Title: KAT7, Histone acetyltransferase KAT7 in Homo sapiens (entries 1 to 279 of 558)

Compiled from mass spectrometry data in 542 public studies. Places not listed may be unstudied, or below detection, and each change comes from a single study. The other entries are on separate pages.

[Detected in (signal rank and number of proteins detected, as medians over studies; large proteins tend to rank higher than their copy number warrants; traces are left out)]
- soleus muscle [rank 1100 of 5800 (1 study)]
- SEM cells [rank 1400 of 8100 (1 study)]
- D283 Med cells [rank 1800 of 9600 (1 study)]
- Flp-In T-REx 293 cells [rank 1800 of 8300 (1 study)]
- kidney tubules [rank 1400 of 5000 (1 study)]
- embryonic stem cells [rank 1900 of 7200 (5 studies, 1700 to 3200)]
- NCI-H660 cells [rank 2400 of 9500 (1 study)]
- LM2 cells [rank 2100 of 7400 (1 study)]
- iPS cells [rank 1600 of 3800 (4 studies, 1300 to 4400)]
- MEL202 R625G-DEG cells [rank 2300 of 7900 (1 study)]
- LPS141 cells [rank 2100 of 6600 (1 study)]
- NALM-6 cells [rank 2300 of 8100 (1 study)]
- Hs 578T cells [rank 1900 of 5500 (1 study)]
- memory T cells [rank 2000 of 5500 (1 study)]
- T-ALL cells [rank 2300 of 7500 (1 study)]
- exocrine pancreas [rank 2200 of 6700 (1 study)]
- K029A cells [rank 2200 of 6600 (1 study)]
- iPSC-derived cardiac cells [rank 2200 of 6800 (1 study)]
- HEK293T cells (Homo sapiens with Severe acute respiratory syndrome coronavirus 2) [rank 2000 of 5200 (1 study)]
- pancreatic islets [rank 2300 of 6900 (1 study)]
- BT-20 cells [rank 2400 of 8100 (1 study)]
- cervical squamous cell carcinoma cells [rank 2200 of 6300 (1 study)]
- KYSE-270 cells [rank 2500 of 8300 (1 study)]
- JeKo-1 cells [rank 2100 of 5500 (1 study)]
- Ewing sarcoma xenograft tumors (Homo sapiens with Mus musculus) [rank 2100 of 5600 (1 study)]
- HMC3 cells [rank 2600 of 8100 (2 studies, 2200 to 3100)]
- pancreas [rank 1300 of 2000 (1 study)]
- induced pluripotent stem cells [rank 2600 of 7800 (13 studies, middle half 2400 to 3100)]
- kidney organoids [rank 1900 of 4200 (1 study)]
- OV231 cells [rank 2500 of 7200 (1 study)]
- glioblastoma cells [rank 2500 of 7200 (1 study)]
- naive T cells [rank 2200 of 5400 (1 study)]
- adrenal gland [rank 2500 of 6900 (2 studies, 270 to 4700)]
- MOLT-4 cells [rank 2200 of 5600 (2 studies, 1700 to 2800)]
- naive pluripotent stem cells [rank 2000 of 4300 (1 study)]
- Flp-In 293 cells [rank 2600 of 7700 (1 study)]
- hESC-derived organoids [rank 2500 of 7200 (1 study)]
- COR-L24 cells [rank 2800 of 8500 (1 study)]
- embryoid bodies [rank 2600 of 7200 (1 study)]
- Hep3B2.1-7 cells [rank 2500 of 6600 (1 study)]
- Jurkat cells [rank 2500 of 6500 (14 studies, middle half 2200 to 3100)]
- U2OS cells [rank 2400 of 5900 (14 studies, middle half 2200 to 3600)]
- T-REx-293 cells [rank 2600 of 7100 (2 studies, 2400 to 2800)]
- SUM159PT cells [rank 2500 of 6800 (2 studies, 2200 to 2900)]
- OVCAR-8 cells [rank 2400 of 6000 (1 study)]
- TEX cells [rank 2500 of 6800 (1 study)]
- proximal tubular epithelial cells [rank 2500 of 6400 (1 study)]
- T2 cells [rank 2200 of 4700 (1 study)]
- ERα-CALUX cells [rank 2200 of 4700 (1 study)]
- colon cancer cells [rank 2500 of 6100 (1 study)]
- Caco-2 cells [rank 2600 of 6800 (3 studies, 2600 to 3600)]
- SK-MEL-147 cells [rank 2800 of 8000 (1 study)]
- CD4+ T cells [rank 2800 of 7700 (2 studies, 1600 to 4000)]
- glioblastoma stem cells [rank 1600 of 2500 (1 study)]
- neural progenitor cells [rank 2700 of 7300 (3 studies, 2600 to 3300)]
- SNU-C5 cells (Homo sapiens with Escherichia coli) [rank 3100 of 9100 (1 study)]
- peripheral blood leukocytes [rank 2000 of 4100 (1 study)]
- Merkel cell carcinoma xenograft tumor (Homo sapiens with Mus musculus) [rank 3300 of 11000 (1 study)]
- 293T cells (Homo sapiens with Severe acute respiratory syndrome coronavirus 2) [rank 2800 of 7600 (1 study)]
- A673 cells [rank 2500 of 5900 (2 studies, 1900 to 3200)]
- HLE-B3 cells [rank 2200 of 4600 (1 study)]
- TIG-3 cells [rank 2700 of 6700 (1 study)]
- trophectoderm-like cells [rank 3100 of 8600 (1 study)]
- 293T cells [rank 2900 of 7600 (1 study)]
- Huh7 cells (Homo sapiens with Severe acute respiratory syndrome coronavirus 2) [rank 2900 of 7600 (1 study)]
- OCI cells [rank 1800 of 2900 (1 study)]
- ARPE-19 cells [rank 3100 of 8300 (1 study)]
- TT cells [rank 3000 of 8100 (1 study)]
- A431 cells [rank 3000 of 8000 (2 studies, 2800 to 3200)]
- prostate cancer cells [rank 2600 of 5800 (2 studies, 1100 to 4100)]
- dermal fibroblasts [rank 2900 of 7200 (2 studies, 1200 to 4500)]
- iPSC-derived retinal pigment epithelium [rank 3000 of 7600 (1 study)]
- LNCaP AI cells [rank 2800 of 6700 (1 study)]
- cancer cell lines [rank 2800 of 6900 (2 studies, 2800 to 2900)]
- vertebra bone marrow [rank 2500 of 5400 (1 study)]
- SK-N-BE(2) cells (Homo sapiens with Human alphaherpesvirus 3) [rank 2600 of 5600 (1 study)]
- RS4;11 cells [rank 2600 of 5800 (1 study)]
- Kasumi-1 cells [rank 2500 of 5200 (2 studies, 2300 to 2700)]
- JJN-3 cells [rank 3200 of 8400 (1 study)]
- iPSC-derived neurons [rank 2900 of 6900 (5 studies, 2100 to 4600)]
- MAST109 cells [rank 3300 of 8700 (1 study)]
- HEK293 cells [rank 2900 of 7100 (32 studies, middle half 2300 to 3300)]
- HPB-ALL cells [rank 2000 of 3200 (1 study)]
- neuroblastoma cells [rank 2200 of 3800 (1 study)]
- OCI-AML3 cells [rank 2500 of 5200 (2 studies, 1900 to 3200)]
- T24 cells [rank 3100 of 7700 (2 studies, 2100 to 4100)]
- Ishikawa cells [rank 2900 of 6800 (1 study)]
- ML-2 cells [rank 2700 of 5800 (1 study)]
- MCF-7 cells [rank 3000 of 7300 (12 studies, middle half 2400 to 3800)]
- OMM2.3 cells [rank 2000 of 3300 (1 study)]
- SH-SY5Y cells [rank 3100 of 7500 (12 studies, middle half 2700 to 3300)]
- liver [rank 2900 of 6600 (2 studies, 1100 to 4700)]
- SNU-C5 cells [rank 3200 of 8000 (1 study)]
- iPSC-derived neural cells [rank 3300 of 8300 (1 study)]
- HCT116 cells [rank 2900 of 6500 (20 studies, middle half 2800 to 3300)]
- THP-1 cells (Homo sapiens with Semliki Forest virus) [rank 2500 of 4900 (1 study)]
- chronic lymphocytic leukemia cells [rank 2200 of 3600 (2 studies, 2100 to 2300)]
- N/TERT-1 keratinocytes [rank 3000 of 6900 (1 study)]
- 1321N1 cells [rank 3800 of 11000 (1 study)]
- renal proximal tubular epithelial cells [rank 3100 of 7500 (1 study)]
- SNU-423 cells [rank 2900 of 6600 (1 study)]
- DKFZ-BT40 cells [rank 2700 of 5600 (1 study)]
- SU.86.86 cells [rank 3200 of 7900 (1 study)]
- NCI-H929 cells [rank 3400 of 8500 (1 study)]
- regulatory T cells [rank 2000 of 3100 (1 study)]
- cardiac organoids [rank 3000 of 6600 (1 study)]
- LS180 cells [rank 3800 of 11000 (1 study)]
- THP-1 cells [rank 2900 of 6100 (9 studies, middle half 2700 to 3200)]
- skin tumor [rank 3000 of 6500 (1 study)]
- mobilized peripheral blood CD34+ cells [rank 3300 of 8300 (1 study)]
- U937 cells [rank 2900 of 6100 (4 studies, 2800 to 3500)]
- renal proximal tubular epithelial cells (Homo sapiens with BK polyomavirus) [rank 3200 of 7500 (1 study)]
- SW480 cells [rank 3100 of 7200 (6 studies, 2600 to 5500)]
- U1 cells (Homo sapiens with Human immunodeficiency virus 1) [rank 3000 of 6400 (1 study)]
- Caco-2 cells (Homo sapiens with Severe acute respiratory syndrome coronavirus 2) [rank 2900 of 5900 (2 studies, 2700 to 3000)]
- CD34+ hematopoietic stem/progenitor cells [rank 3100 of 7000 (1 study)]
- KARPAS-45 cells [rank 2100 of 3400 (1 study)]
- LOUCY cells [rank 2200 of 3600 (1 study)]
- HAP1 cells [rank 3100 of 7100 (10 studies, middle half 2700 to 3300)]
- HT-1080 cells [rank 3400 of 8500 (2 studies, 3400 to 3500)]
- Huh7 cells (Homo sapiens with MERS coronavirus) [rank 3100 of 6900 (1 study)]
- stem cell-derived cerebral organoids [rank 2800 of 5600 (1 study)]
- OCI-AML2 cells [rank 2700 of 5200 (2 studies, 2400 to 3100)]
- conventional CD4+ T cells [rank 2100 of 3000 (1 study)]
- NCI-H2030 cells [rank 3400 of 7900 (1 study)]
- HL-60 cells [rank 2900 of 5800 (2 studies, 2700 to 3100)]
- 451Lu cells [rank 2400 of 4000 (1 study)]
- THP-1 macrophages [rank 3100 of 6300 (2 studies, 2700 to 3500)]
- HMy2.C1R cells [rank 3400 of 7700 (1 study)]
- H9 embryonic stem cells [rank 2600 of 4600 (1 study)]
- Panc 10.05 cells [rank 2900 of 5500 (1 study)]
- BLM cells [rank 3400 of 7700 (1 study)]
- NCI-H1975 cells [rank 3500 of 7900 (1 study)]
- SK-N-BE(2)-C cells [rank 2700 of 4700 (1 study)]
- 2102Ep cells [rank 2200 of 3200 (1 study)]
- neuroepithelial stem cells [rank 2200 of 3200 (1 study)]
- NB4 cells [rank 3000 of 6000 (1 study)]
- lentoid bodies [rank 3700 of 8700 (1 study)]
- LM3 cells [rank 2900 of 5300 (1 study)]
- PLB-985 cells [rank 3000 of 5900 (1 study)]
- MCF7 and T47D cells [rank 3400 of 7400 (1 study)]
- PEER cells [rank 2300 of 3400 (1 study)]
- OVCAR-3 cells [rank 3700 of 8700 (2 studies, 3200 to 4200)]
- Ramos cells [rank 3200 of 6600 (1 study)]
- SW620 cells [rank 3400 of 7200 (2 studies, 2500 to 4300)]
- OCI-Ly1 cells [rank 3600 of 7900 (1 study)]
- MIA PaCa-2 cells [rank 3100 of 6100 (7 studies, 2700 to 4600)]
- neurons [rank 3000 of 5800 (1 study)]
- AML cells [rank 3100 of 5800 (4 studies, 1600 to 3400)]
- CD34+ bone marrow cells [rank 2600 of 4100 (1 study)]
- AML blasts [rank 2900 of 5000 (1 study)]
- MelJuSo cells [rank 3300 of 6700 (1 study)]
- UT-7 cells [rank 3100 of 5900 (1 study)]
- HEK293T cells [rank 3200 of 6300 (27 studies, middle half 2600 to 3600)]
- T cells [rank 2800 of 4700 (2 studies, 2700 to 2800)]
- SET-2 cells [rank 3100 of 5900 (1 study)]
- MM6 cells [rank 3100 of 5900 (1 study)]
- MDA-MB-468 cells [rank 3800 of 8800 (2 studies, 3500 to 4100)]
- ovarian tumor [rank 3500 of 7300 (1 study)]
- breast [rank 3100 of 5900 (1 study)]
- KM12 cells [rank 3300 of 6700 (1 study)]
- A549-ACE2 cells [rank 3200 of 6300 (1 study)]
- H4 cells [rank 2900 of 5100 (1 study)]
- double-positive cells [rank 3100 of 5800 (1 study)]
- A549 cells (Homo sapiens with Influenza A virus) [rank 3800 of 8600 (3 studies, 3700 to 4300)]
- ME-1 cells [rank 3100 of 5800 (1 study)]
- CCRF-CEM cells [rank 2500 of 3600 (1 study)]
- KBM-7 cells [rank 3600 of 7500 (1 study)]
- Calu-3 cells [rank 3600 of 7400 (2 studies, 2600 to 4600)]
- Huh7 cells (Homo sapiens with SARS coronavirus) [rank 3300 of 6500 (1 study)]
- DKFZ-BT66 cells [rank 3100 of 5700 (1 study)]
- pancreatic cancer cells [rank 3300 of 6300 (3 studies, 2200 to 4100)]
- Mono-Mac-6 cells [rank 3200 of 6000 (1 study)]
- urothelial cells [rank 3600 of 7500 (1 study)]
- LNCaP cells [rank 3400 of 6700 (3 studies, 2900 to 4100)]
- cerebellum [rank 2600 of 3800 (1 study)]
- KCNR cells [rank 3900 of 8700 (1 study)]
- iPSC-derived cardiomyocytes [rank 3900 of 8600 (2 studies, 3800 to 4000)]
- urothelial cells (Homo sapiens with BK polyomavirus) [rank 3600 of 7500 (1 study)]
- KG-1 cells [rank 3300 of 6000 (1 study)]
- HEK293 Flp-In cells [rank 3900 of 8400 (1 study)]
- BE(2)-C cells [rank 3600 of 7400 (1 study)]
- leukemic stem/progenitor cells [rank 3700 of 7800 (1 study)]
- OCI-AML5 cells [rank 3200 of 5900 (1 study)]
- iPSC-derived midbrain progenitor cells [rank 3400 of 6700 (1 study)]
- K562 cells [rank 3500 of 6900 (17 studies, middle half 2700 to 3900)]
- A549-ACE2 cells (Homo sapiens with Severe acute respiratory syndrome coronavirus 2) [rank 3400 of 6300 (1 study)]
- PL-21 cells [rank 3200 of 5700 (1 study)]
- patient-derived glioblastoma cells [rank 2700 of 4100 (1 study)]
- HepG2 cells [rank 3800 of 7800 (12 studies, middle half 3500 to 4400)]
- iPSC-derived myoblasts [rank 3200 of 5700 (1 study)]
- glioma stem cells [rank 3600 of 7000 (3 studies, 2200 to 3600)]
- KG-1a cells [rank 3300 of 6000 (1 study)]
- DLD-1 cells [rank 3800 of 7800 (4 studies, 1700 to 4600)]
- Mast97 cells [rank 4000 of 8700 (1 study)]
- testis [rank 3200 of 5700 (1 study)]
- iPSC-derived cardiomyocyte differentiation culture [rank 2800 of 4400 (1 study)]
- 1BR3-hTERT cells [rank 3700 of 7400 (1 study)]
- BT-474 cells [rank 3400 of 6100 (3 studies, 3100 to 3600)]
- CD4+ CAR-T cells [rank 3100 of 5100 (1 study)]
- peripheral blood AML blasts [rank 3200 of 5500 (1 study)]
- Calu-3 cells (Homo sapiens with Severe acute respiratory syndrome coronavirus 2) [rank 3700 of 7400 (3 studies, 3100 to 4500)]
- 22Rv1 cells [rank 3200 of 5600 (4 studies, 2800 to 3500)]
- MFM223 and MDA-MB-231 cells [rank 3600 of 6900 (1 study)]
- SaOS-2 cells [rank 3600 of 7000 (1 study)]
- MV4-11 cells [rank 3700 of 7000 (4 studies, 3100 to 4500)]
- giant cell tumor of bone cells [rank 3700 of 7000 (1 study)]
- SKM-1 cells [rank 3400 of 6000 (1 study)]
- peripheral blood leukemia cells [rank 3300 of 5600 (3 studies, 3200 to 3600)]
- SK-MEL-2 cells [rank 3500 of 6600 (1 study)]
- A2780 cells [rank 3800 of 7600 (2 studies, 3500 to 4100)]
- A375 cells [rank 3400 of 6200 (8 studies, middle half 3200 to 3700)]
- EOL-1 cells [rank 3400 of 5900 (1 study)]
- RC-K8 cells [rank 3900 of 7800 (1 study)]
- peripheral blood mononuclear cells [rank 3400 of 6100 (4 studies, 2200 to 4200)]
- lymphoma cell lines [rank 4200 of 9100 (1 study)]
- SK-MEL-28 cells [rank 4600 of 11000 (1 study)]
- CD8+ CAR-T cells [rank 3500 of 6400 (1 study)]
- foreskin fibroblasts [rank 3200 of 5100 (2 studies, 1700 to 4700)]
- LS174T cells [rank 3400 of 6000 (1 study)]
- A549 cells [rank 3600 of 6700 (18 studies, middle half 3300 to 4000)]
- HPAC cells [rank 3500 of 6100 (1 study)]
- pluripotent stem cells [rank 3300 of 5600 (1 study)]
- medulloblastoma [rank 3900 of 7700 (2 studies, 3500 to 4300)]
- OECM-1 cells [rank 3600 of 6700 (1 study)]
- hCMEC/D3 cells [rank 3300 of 5500 (2 studies, 2200 to 4400)]
- RKO cells [rank 3700 of 7000 (5 studies, 3300 to 4200)]
- SIG-M5 cells [rank 3400 of 5800 (1 study)]
- cerebral organoids [rank 3700 of 6800 (5 studies, 2200 to 4400)]
- CD4+CCR6+ T cells [rank 3200 of 5000 (1 study)]
- THP-1 macrophages (Homo sapiens with Vaccinia virus) [rank 3800 of 7200 (1 study)]
- induced neurons [rank 3900 of 7600 (3 studies, 1300 to 4600)]
- UM-UC-3 cells [rank 3200 of 5200 (1 study)]
- gastric cancer cell lines [rank 3900 of 7500 (1 study)]
- colorectal cancer organoids [rank 3600 of 6400 (1 study)]
- ovarian clear cell carcinoma cells [rank 3500 of 6100 (1 study)]
- osteosarcoma cells [rank 3800 of 7100 (1 study)]
- RH36 cells [rank 3000 of 4300 (1 study)]
- PNT1A cells [rank 3300 of 5300 (1 study)]
- T47D cells [rank 3600 of 6400 (2 studies, 3400 to 3900)]
- SK-N-BE(2) cells [rank 3700 of 6600 (2 studies, 2300 to 5100)]
- HT-29 cells [rank 3900 of 7500 (5 studies, 1900 to 4800)]
- MD55A3 cells [rank 4000 of 7700 (1 study)]
- MOLM-13 cells [rank 4000 of 7600 (2 studies, 3600 to 4300)]
- PEO1 cells [rank 3600 of 6300 (1 study)]
- iPSC-derived neuronal cells [rank 4000 of 7600 (1 study)]
- cultured cancer cells [rank 4200 of 8300 (1 study)]
- HFFF-TERT fibroblasts (Homo sapiens with human cytomegalovirus) [rank 3500 of 5800 (1 study)]
- EBC-1 cells [rank 3900 of 7100 (1 study)]
- HEL92.1.7 cells [rank 3500 of 5800 (1 study)]
- HFFF-TERT fibroblasts (Homo sapiens with Human betaherpesvirus 5) [rank 3900 of 7000 (2 studies, 2800 to 5000)]
- MDA-MB-231 cells [rank 3700 of 6400 (13 studies, middle half 2700 to 3800)]
- OE33 cells [rank 3400 of 5500 (1 study)]
- A549 cells (Homo sapiens with Simian adenovirus Y25 with Severe acute respiratory syndrome coronavirus 2) [rank 3700 of 6400 (1 study)]
- NT2-D1 cells [rank 3200 of 4800 (1 study)]
- DAOY cells [rank 4000 of 7000 (1 study)]
- VCaP cells [rank 4000 of 7100 (1 study)]
- QBI-293 cells [rank 4000 of 7000 (1 study)]
- Burkitt lymphoma tumor [rank 3300 of 4900 (1 study)]
- HaCaT cells [rank 4500 of 9000 (2 studies, 4000 to 5100)]
- lung [rank 4700 of 9800 (2 studies, 4200 to 5200)]
- patient-derived tumoroids [rank 3900 of 6600 (1 study)]
- medulloblastoma tumor [rank 4400 of 8300 (1 study)]
- A549-hACE2 cells [rank 3900 of 6700 (1 study)]
- A549 cells (Homo sapiens with Human adenovirus C serotype 5) [rank 3600 of 5600 (1 study)]
- Huh7 cells [rank 4200 of 7500 (8 studies, middle half 3700 to 4500)]
- A549-hACE2 cells (Homo sapiens with Severe acute respiratory syndrome coronavirus 2) [rank 4000 of 6700 (1 study)]
- NCI-H1568 cells [rank 4100 of 7200 (1 study)]
- MM.1S cells [rank 4100 of 6900 (4 studies, 3300 to 4600)]
- OV81.2 cells [rank 4100 of 7200 (1 study)]
- melanoma [rank 4200 of 7300 (1 study)]
- brain organoids (Homo sapiens with Oropouche virus) [rank 3600 of 5200 (1 study)]
- SW1990 cells [rank 4100 of 7000 (1 study)]
- LS1034 cells [rank 4400 of 7900 (1 study)]
- cortical organoids [rank 3900 of 6100 (1 study)]
- BT-549 cells [rank 4200 of 7200 (2 studies, 3700 to 4800)]
- SW1463 cells [rank 4700 of 8600 (1 study)]
- fibroblasts [rank 4300 of 7500 (2 studies, 3600 to 5100)]
- SD-1 cells [rank 3800 of 5700 (1 study)]